Zfpl1 (Zinc finger protein-like 1) in Rattus norvegicus [M0RCA3]

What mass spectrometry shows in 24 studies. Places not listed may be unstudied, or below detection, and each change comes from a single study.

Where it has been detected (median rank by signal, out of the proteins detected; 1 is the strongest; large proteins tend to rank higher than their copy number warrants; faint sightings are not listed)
• testis  no. 1600 of 5600 (1 study)
• INS-1E cells  no. 2400 of 10000 (1 study)
• submandibular gland  no. 1600 of 4700 (1 study)
• bone marrow mesenchymal stromal cells  no. 2400 of 7300 (1 study)
• cardiac fibroblasts  no. 1600 of 2800 (1 study)
• lung  no. 2900 of 7600 (2 studies, 2600 to 3100)
• atrial cardiomyocytes  no. 2300 of 4400 (1 study)
• oligodendrocyte precursor cells  no. 2300 of 3400 (1 study)
• liver  no. 2700 of 4600 (3 studies, 2100 to 2800)
• thymus  no. 2500 of 3800 (1 study)
• NR8383 cells  no. 3200 of 6000 (1 study)
• PC12 cells  no. 2500 of 3600 (1 study)
• cardiomyocytes  no. 3200 of 5500 (1 study)
• kidney  no. 3600 of 6500 (2 studies, 3000 to 4200)
• heart  no. 3600 of 6500 (2 studies, 2600 to 4600)
• glomerulus  no. 3700 of 6200 (1 study)
• kidney tubules  no. 3900 of 5900 (1 study)
• right atrium  no. 3800 of 5700 (1 study)
• cultured neuronal cells  no. 4100 of 6300 (1 study)
• neurointermediate lobe of pituitary  no. 4500 of 7000 (1 study)
• hippocampus  no. 5100 of 8500 (2 studies, 4600 to 5600)

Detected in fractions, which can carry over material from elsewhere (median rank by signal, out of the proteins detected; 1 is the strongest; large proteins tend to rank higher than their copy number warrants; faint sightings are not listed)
• INS-1E cells, membranes  no. 1500 of 9300 (1 study)
• L6 myoblasts, membranes  no. 1500 of 6200 (1 study)
• INS-1E cells, nucleus  no. 2400 of 9300 (1 study)

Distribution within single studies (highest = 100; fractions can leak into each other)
• testis 100, kidney 38, lung 33
• fractions of INS-1E cells: membranes 100, whole 56, nucleus 56, cytoplasm 3

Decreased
• 3 days of differentiation vs undifferentiated myoblasts — membrane-enriched fraction of rat L6 myoblast cell line differentiated into myotubes — 1.4x (n=3)
• 7-day myotubes vs undifferentiated myoblasts — membrane-enriched fraction of rat L6 myoblast cell line differentiated into myotubes — 1.7x (n=3)

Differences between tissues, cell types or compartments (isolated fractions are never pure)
• cardiac fibroblasts vs cardiomyocytes — Rattus norvegicus — 1.6x higher (n=3)
• cytoplasm vs total lysate — Rattus norvegicus INS-1E cells — 25x lower (n=3)
• testis vs kidney — Rattus norvegicus — 2.7x higher (n=4)